Ttll13, Tubulin polyglutamylase TTLL13 in Mus musculus [A4Q9F6]

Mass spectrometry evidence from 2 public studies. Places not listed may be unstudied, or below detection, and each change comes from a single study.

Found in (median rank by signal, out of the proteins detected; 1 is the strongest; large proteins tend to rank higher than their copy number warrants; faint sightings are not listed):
- spermatogonia	rank 4500 of 7300 (1 study)

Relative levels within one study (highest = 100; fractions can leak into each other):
- fractions of neural stem cells: nucleus 100, whole 21

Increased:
- sorted male germ cells from mouse testis | early pachytene vs zygotene spermatocytes | quantified only in Early pachytene (n=3)

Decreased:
- sorted male germ cells from mouse testis | zygotene vs leptotene spermatocytes | quantified only in Leptotene (n=3)

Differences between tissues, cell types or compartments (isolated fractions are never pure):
- mouse neural stem cells | nucleus vs whole cell input | 3.6-fold higher (n=4)
- mouse neural stem cells | nucleus vs cytosol | quantified only in nucleus (n=4)